Title: Proteins captured by the acrylamide BTK probe PF-06658607 in human Ramos cells

PF-06658607 is an Ibrutinib-derived probe that keeps the acrylamide warhead, which reacts with a cysteine in the BTK active site, and adds an alkyne handle. Living Ramos B-lymphoma cells were treated with 10 µM probe or DMSO. Lysates were then clicked to biotin azide, and labelled proteins were enriched on streptavidin for label-free quantification.

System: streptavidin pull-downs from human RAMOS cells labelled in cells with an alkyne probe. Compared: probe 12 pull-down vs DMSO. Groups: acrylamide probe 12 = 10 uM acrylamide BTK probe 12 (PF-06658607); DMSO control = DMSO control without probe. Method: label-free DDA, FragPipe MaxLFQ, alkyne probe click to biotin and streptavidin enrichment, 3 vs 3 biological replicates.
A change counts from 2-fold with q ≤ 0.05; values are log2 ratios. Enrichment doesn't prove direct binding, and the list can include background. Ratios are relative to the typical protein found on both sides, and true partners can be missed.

Of 942 proteins tested, 48 were enriched.

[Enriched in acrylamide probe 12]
* GSTO1 (Glutathione S-transferase omega-1) | +5.5
* VDAC2 (Non-selective voltage-gated ion channel VDAC2) | +5.2
* TMX1 (Thioredoxin-related transmembrane protein 1) | +4.8
* VDAC3 (Non-selective voltage-gated ion channel VDAC3) | +4.7
* TAP1 (Antigen peptide transporter 1) | +3.8
* BTK (Tyrosine-protein kinase BTK) | +3.7
* CKAP4 (Cytoskeleton-associated protein 4) | +3.4
* P4HB (Protein disulfide-isomerase) | +3.2
* ACOT7 (Cytosolic acyl coenzyme A thioester hydrolase) | +3.2
* MTCH2 (Mitochondrial carrier homolog 2) | +3.1
* XPO5 (Exportin-5) | +2.9
* BCCIP (BRCA2 and CDKN1A-interacting protein) | +2.8
* DERL1 (Derlin-1) | +2.7
* HM13 (Signal peptide peptidase) | +2.7
* STT3A (Dolichyl-diphosphooligosaccharide--protein glycosyltransferase subunit STT3A) | +2.5
* TECR (Very-long-chain enoyl-CoA reductase) | +2.4
* ATP2A2 (Sarcoplasmic/endoplasmic reticulum calcium ATPase 2) | +2.3
* RFTN1 (Raftlin) | +2.2
* TXNDC5 (Thioredoxin domain-containing protein 5) | +2.1
* SLC25A3 (Solute carrier family 25 member 3) | +2.1
* PFKL (ATP-dependent 6-phosphofructokinase, liver type) | +2.1
* TXNL1 (Thioredoxin-like protein 1) | +1.8
* ELMO1 (Engulfment and cell motility protein 1) | +1.5
* SLC3A2 (Amino acid transporter heavy chain SLC3A2) | +1.1

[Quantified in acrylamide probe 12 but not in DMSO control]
* CYB5B (Cytochrome b5 type B) | 3/3 replicates
* CEPT1 (Choline/ethanolaminephosphotransferase 1) | 3/3 replicates
* SLC1A4 (Neutral amino acid transporter A) | 3/3 replicates
* SLC25A19 (Mitochondrial thiamine pyrophosphate carrier) | 3/3 replicates
* MT-ND5 (NADH-ubiquinone oxidoreductase chain 5) | 3/3 replicates
* ALG3 (Dol-P-Man:Man(5)GlcNAc(2)-PP-Dol alpha-1,3-mannosyltransferase) | 3/3 replicates
* CTSS (Cathepsin S) | 3/3 replicates
* AGPAT5 (1-acyl-sn-glycerol-3-phosphate acyltransferase epsilon) | 3/3 replicates
* TMED1 (Transmembrane emp24 domain-containing protein 1) | 3/3 replicates
* BLK (Tyrosine-protein kinase Blk) | 3/3 replicates
* SPCS2 (Signal peptidase complex subunit 2) | 3/3 replicates
* ALG11 (GDP-Man:Man(3)GlcNAc(2)-PP-Dol alpha-1,2-mannosyltransferase) | 3/3 replicates
* OCIAD2 (OCIA domain-containing protein 2) | 3/3 replicates
* SSBP1 (Single-stranded DNA-binding protein, mitochondrial) | 3/3 replicates
* CD81 (CD81 antigen) | 3/3 replicates
* NCEH1 (Neutral cholesterol ester hydrolase 1) | 3/3 replicates
* SDHB (Succinate dehydrogenase [ubiquinone] iron-sulfur subunit, mitochondrial) | 3/3 replicates
* NT5DC1 (5'-nucleotidase domain-containing protein 1) | 3/3 replicates
* ATP5MG (ATP synthase F(0) complex subunit g, mitochondrial) | 3/3 replicates
* TSPAN14 (Tetraspanin-14) | 3/3 replicates
* MAP3K20 (Mitogen-activated protein kinase kinase kinase 20) | 3/3 replicates
* UQCRC2 (Cytochrome b-c1 complex subunit 2, mitochondrial) | 3/3 replicates
* MT-ND4 (NADH-ubiquinone oxidoreductase chain 4) | 3/3 replicates
* PIP4K2B (Phosphatidylinositol 5-phosphate 4-kinase type-2 beta) | 3/3 replicates

BTK and the related Src-family kinase BLK are captured, but so are many proteins with reactive cysteines that are not kinases. These include glutathione S-transferase omega-1, thiol-disulfide oxidoreductases (TMX1, P4HB, TXNDC5) and numerous ER and mitochondrial membrane proteins such as VDAC2, VDAC3, STT3A and DERL1. This breadth reflects the off-target reactivity of the acrylamide electrophile at this concentration.